# ROBO1 Roundabout homolog 1, Homo sapiens (entries 1 to 197 of 394)

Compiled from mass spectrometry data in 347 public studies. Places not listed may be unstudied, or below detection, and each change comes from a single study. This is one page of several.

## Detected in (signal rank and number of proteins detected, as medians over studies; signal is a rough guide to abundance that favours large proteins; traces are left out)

* iPSC-derived cortical neurons; #430 of 4600 (1 study)
* decidua; #480 of 1900 (1 study)
* cerebrospinal fluid; #420 of 890 (20 studies, middle half 330 to 510)
* Hep3B2.1-7 cells; #1200 of 6600 (1 study)
* chorionic villi; #640 of 1500 (1 study)
* iPSC-derived astrocytes (Homo sapiens with JC polyomavirus); #1500 of 7600 (1 study)
* mesenchymal stem cells; #1400 of 6300 (1 study)
* COR-L24 cells; #1600 of 8500 (1 study)
* iPSC-derived neural cells; #1600 of 8300 (1 study)
* GSC456 glioblastoma stem cells; #1500 of 7000 (1 study)
* D283 Med cells; #2000 of 9600 (1 study)
* JJN-3 cells; #1900 of 8400 (1 study)
* embryonic stem cells; #2000 of 9000 (3 studies, 1700 to 3000)
* amniotic fluid; #890 of 1800 (1 study)
* A673 cells; #1700 of 6300 (1 study)
* diffuse intrinsic pontine glioma cells; #1300 of 3300 (1 study)
* induced neurons; #1800 of 6700 (4 studies, 1300 to 3500)
* 2-cell embryo; #1800 of 6100 (1 study)
* embryoid bodies; #2000 of 7200 (1 study)
* urinary bladder; #920 of 1600 (1 study)
* germinal vesicle oocytes; #1900 of 6000 (1 study)
* N/TERT-1 keratinocytes; #2000 of 6900 (1 study)
* KBM-7 cells; #2200 of 7500 (1 study)
* iPSC-derived neurons; #2100 of 6900 (5 studies, 1700 to 2500)
* HFFF-TERT fibroblasts (Homo sapiens with human cytomegalovirus); #2000 of 5800 (1 study)
* Huh7 cells; #2300 of 7900 (6 studies, 1500 to 4500)
* blastocyst; #2000 of 5800 (1 study)
* foreskin fibroblasts; #2300 of 7200 (1 study)
* midbrain organoids; #1800 of 4400 (2 studies, 1500 to 2200)
* brain; #2300 of 6300 (1 study)
* Huh7 cells (Homo sapiens with SARS coronavirus); #2500 of 6500 (1 study)
* HepG2 cells; #2700 of 7400 (14 studies, middle half 1600 to 3100)
* cortical organoids; #2300 of 5500 (2 studies, 1900 to 2700)
* iPSC-derived dopaminergic neurons; #2900 of 8800 (1 study)
* SEM cells; #2900 of 8100 (1 study)
* fibroblasts (Homo sapiens with Murine respirovirus); #2700 of 7300 (1 study)
* lentoid bodies; #3000 of 8700 (1 study)
* prefrontal cortex; #3000 of 8500 (1 study)
* OV231 cells; #2800 of 7200 (1 study)
* LGG275 astrocytoma cells; #2400 of 5300 (1 study)
* Hs 578T cells; #2500 of 5600 (2 studies, 1300 to 3700)
* 451Lu cells; #2200 of 4000 (1 study)
* cholangiocytes; #3000 of 7500 (1 study)
* SNU-423 cells; #2800 of 6600 (1 study)
* NCI-H929 cells; #3200 of 8500 (1 study)
* pheochromocytoma cells; #2100 of 3600 (1 study)
* hESC-derived organoids; #3000 of 7200 (1 study)
* hippocampus; #2600 of 5300 (1 study)
* head and neck squamous cell carcinoma tumor; #3400 of 9200 (1 study)
* fibroblasts; #3000 of 7300 (3 studies, 2700 to 5100)
* Kasumi-1 cells; #2400 of 4500 (1 study)
* soleus muscle; #2700 of 5800 (1 study)
* epidermis of skin equivalent; #2200 of 3700 (1 study)
* TIG-3 cells; #2900 of 6700 (1 study)
* PC-3 cells; #3300 of 8300 (2 studies, 1400 to 5200)
* MelJuSo cells; #3000 of 6700 (1 study)
* SK-N-BE(2) cells; #3000 of 6800 (2 studies, 2600 to 3400)
* iPSC-derived cardioids; #2500 of 4600 (1 study)
* giant cell tumor of bone cells; #3100 of 7000 (1 study)
* mammary epithelial and breast cancer cell lines; #2500 of 4300 (1 study)
* BT-549 cells; #3200 of 7000 (3 studies, 1500 to 3300)
* CA1 region of hippocampus; #2800 of 5300 (1 study)
* granulosa cells; #2700 of 5200 (2 studies, 2500 to 3000)
* skin; #2800 of 5400 (1 study)
* dermal fibroblasts; #2900 of 5900 (3 studies, 2600 to 5300)
* neuroblastoma cells; #2400 of 3800 (1 study)
* RC-K8 cells; #3400 of 7800 (1 study)
* valve interstitial cells; #3400 of 7600 (1 study)
* 1321N1 cells; #4100 of 11000 (1 study)
* iPSC-derived neuronal cells; #3500 of 7600 (1 study)
* THP-1 cells; #3000 of 5700 (2 studies)
* SUM159PT cells; #3400 of 7200 (1 study)
* MM.1S cells; #3600 of 8300 (1 study)
* MEL202 R625G-DEG cells; #3500 of 7900 (1 study)
* AMO-1 cells; #2900 of 5300 (1 study)
* T-REx-293 cells; #3800 of 8900 (1 study)
* HAP1 cells; #3400 of 7200 (6 studies, 1800 to 5100)
* SK-MEL-28 cells; #4200 of 11000 (1 study)
* ovarian clear cell carcinoma cells; #3200 of 6100 (1 study)
* MRC-5 cells; #3100 of 5900 (1 study)
* HEK293 cells; #3600 of 7600 (8 studies, middle half 3000 to 5100)
* iPSC-derived retinal pigment epithelium; #3600 of 7600 (1 study)
* aortic smooth muscle cells; #3000 of 5300 (1 study)
* fibroblasts (Homo sapiens with Human betaherpesvirus 5); #3400 of 6900 (1 study)
* aortic valve; #2600 of 3800 (1 study)
* A549-ACE2 cells; #3400 of 6300 (1 study)
* HEK293T cells (Homo sapiens with Severe acute respiratory syndrome coronavirus 2); #3100 of 5200 (1 study)
* induced hepatocytes; #3300 of 5900 (1 study)
* MRC-5 cells (Homo sapiens with Simian adenovirus Y25 with Severe acute respiratory syndrome coronavirus 2); #3300 of 5900 (1 study)
* Huh7 cells (Homo sapiens with MERS coronavirus); #3600 of 6900 (1 study)
* K029A cells; #3600 of 6600 (1 study)
* MCF7 cells; #3700 of 7200 (7 studies, 340 to 5400)
* synovial membrane; #3700 of 7000 (1 study)
* HEK293T cells; #3500 of 6300 (13 studies, middle half 3100 to 4200)
* LM3 cells; #3200 of 5300 (1 study)
* kidney organoids; #2900 of 4200 (1 study)
* thoracic aorta; #3700 of 6800 (1 study)
* VL-17A cells; #3500 of 6100 (1 study)
* LM2 cells; #3900 of 7400 (1 study)
* SH-SY5Y cells; #4200 of 8600 (4 studies, 2000 to 5400)
* pancreatic tumor; #4000 of 7600 (1 study)
* cultured breast cell line; #3800 of 6900 (1 study)
* differentiated neural progenitor cells; #3500 of 5900 (1 study)
* HFFF-TERT fibroblasts (Homo sapiens with Human betaherpesvirus 5); #3600 of 6200 (1 study)
* HFFF2 cells; #3700 of 6700 (1 study)
* osteoblasts; #3900 of 7100 (1 study)
* U2OS cells; #4000 of 7700 (6 studies, 3400 to 6200)
* LPS141 cells; #3800 of 6600 (1 study)
* stem cell-derived islets; #3200 of 4700 (1 study)
* bone marrow mesenchymal stem cells; #4000 of 7100 (1 study)
* NB1 cells; #4300 of 8300 (2 studies, 2800 to 5800)
* choroid plexus organoids; #3800 of 6300 (1 study)
* pericytes (Homo sapiens with Severe acute respiratory syndrome coronavirus 2); #3800 of 6500 (1 study)
* cerebral organoids; #3700 of 6100 (3 studies, 2900 to 4500)
* iPSC-derived astrocytes; #3900 of 6900 (3 studies, 3500 to 4100)
* MDA-MB-468 cells; #5000 of 11000 (1 study)
* HCCLM3 cells; #3600 of 5800 (1 study)
* iPSC-derived cardiomyocytes; #3900 of 6500 (3 studies, 2100 to 4800)
* SW620 cells; #3900 of 6800 (3 studies, 1600 to 4100)
* pericytes (Homo sapiens with Human immunodeficiency virus 1 with Severe acute respiratory syndrome coronavirus 2); #3900 of 6500 (1 study)
* induced pluripotent stem cells; #4200 of 7800 (11 studies, middle half 3000 to 5200)
* cerebral cortex; #3800 of 6200 (2 studies, 3100 to 4500)
* K562 cells; #4300 of 7900 (2 studies, 4300 to 4400)
* brain endothelial cells; #4500 of 8500 (1 study)
* mesangial cells; #4100 of 6800 (1 study)
* medulloblastoma; #4200 of 7200 (1 study)
* A549-ACE2 cells (Homo sapiens with Severe acute respiratory syndrome coronavirus 2); #4000 of 6300 (1 study)
* organotypic epidermis; #4100 of 6700 (1 study)
* retinal pigment epithelium; #4200 of 7100 (1 study)
* craniopharyngioma; #3700 of 5300 (1 study)
* heart left ventricle; #3700 of 5500 (1 study)
* WM239A cells; #4300 of 7200 (1 study)
* Huh7 cells (Homo sapiens with Severe acute respiratory syndrome coronavirus 2); #4400 of 7600 (1 study)
* HT-1080 cells; #4700 of 8500 (2 studies, 4400 to 5000)
* NCI-H1568 cells; #4300 of 7200 (1 study)
* melanoma cells; #4400 of 7400 (1 study)
* urothelial cells; #4400 of 7500 (1 study)
* DAOY cells; #4300 of 7000 (1 study)
* umbilical vein endothelial cells; #4100 of 6500 (1 study)
* stem cell-derived cerebral organoids; #3900 of 5600 (1 study)
* pericytes; #4200 of 6500 (1 study)
* OV81.2 cells; #4400 of 7200 (1 study)
* astrocytes (Homo sapiens with Human immunodeficiency virus 1 with Severe acute respiratory syndrome coronavirus 2); #3900 of 5600 (1 study)
* MD55A3 cells; #4600 of 7700 (1 study)
* LNCaP AI cells; #4300 of 6700 (1 study)
* HFF-1 cells; #4400 of 7200 (2 studies, 3700 to 5200)
* 22Rv1 cells; #4200 of 6300 (2 studies, 3800 to 4600)
* hTERT RPE-1 cells; #4500 of 7100 (1 study)
* Mast97 cells; #5000 of 8700 (1 study)
* urothelial cells (Homo sapiens with BK polyomavirus); #4700 of 7500 (1 study)
* white matter; #4500 of 6900 (1 study)
* A549 cells; #4800 of 8000 (5 studies, 700 to 6300)
* cultured adipocytes; #4200 of 6000 (1 study)
* MCF10A cells; #4700 of 7400 (3 studies, 2800 to 6500)
* osteosarcoma cells; #4600 of 7100 (1 study)
* cancer cell lines; #4700 of 7300 (1 study)
* blood outgrowth endothelial cells; #5000 of 8300 (1 study)
* OPM-2 cells; #5000 of 8100 (1 study)
* liver endothelial cells; #5100 of 8400 (1 study)
* MDA-MB-231 cells; #4900 of 7700 (1 study)
* PANC-1 cells; #5100 of 8200 (2 studies, 4900 to 5200)
* ARPE-19 cells; #5100 of 8300 (1 study)
* HUVEC; #5300 of 8900 (2 studies, 4400 to 6300)
* aortic endothelial cells; #5300 of 8600 (1 study)
* HEK293 Flp-In cells; #5300 of 8400 (1 study)
* kidney endothelial cells; #5400 of 8500 (1 study)
* LP-1 cells; #5300 of 8100 (1 study)
* lung endothelial cells; #5500 of 8500 (1 study)
* LS180 cells; #6200 of 11000 (1 study)
* A375 cells; #5700 of 9000 (1 study)
* OVCAR-3 cells; #5600 of 8700 (2 studies, 4300 to 6800)
* 293T cells; #5200 of 7600 (1 study)
* ovarian tumor; #5700 of 8900 (1 study)
* Flp-In T-REx 293 cells; #5700 of 8300 (1 study)
* KCNR cells; #5900 of 8700 (1 study)
* SW1463 cells; #5900 of 8600 (1 study)
* HCT116 cells; #6700 of 11000 (1 study)
* kidney tubular epithelial cells; #6200 of 9200 (1 study)

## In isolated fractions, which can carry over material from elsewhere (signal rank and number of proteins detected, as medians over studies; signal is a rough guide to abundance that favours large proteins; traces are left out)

* SEM cells, cell surface; #27 of 2400 (1 study)
* RS4;11 cells, cell surface; #57 of 2600 (1 study)
* HaCaT cells, cell surface; #60 of 1100 (1 study)
* HFFF-TERT fibroblasts, cell surface; #87 of 1900 (2 studies, 68 to 110)
* NCI-H2081 cells, culture medium; #78 of 1400 (1 study)
* pancreatic stellate cells, cell surface; #93 of 1800 (1 study)
* EBV B lymphoblastoid cells, cell surface; #120 of 2700 (1 study)
* PANC-1 cells, cell surface; #100 of 1400 (1 study)
* HCC4018 cells, culture medium; #100 of 1500 (1 study)
* THP-1 cells, cell surface; #67 of 540 (1 study)
* L363 cells, cell surface; #160 of 3000 (1 study)
* OVCAR-8 cells, cell surface; #120 of 1300 (1 study)
* HF-TERT fibroblasts, cell surface (Homo sapiens with human cytomegalovirus); #150 of 1700 (1 study)
* HEK293T cells, extracellular vesicles; #220 of 3400 (2 studies, 190 to 240)
* N/TERT keratinocytes, cell surface; #260 of 2800 (1 study)
* HBEC34-KT cells, culture medium; #210 of 1400 (1 study)
* PANC-1 cells, culture medium; #260 of 2000 (2 studies, 74 to 440)
* MM.1S cells, cell surface; #320 of 2900 (1 study)
* T128 cells, cell surface; #320 of 2800 (1 study)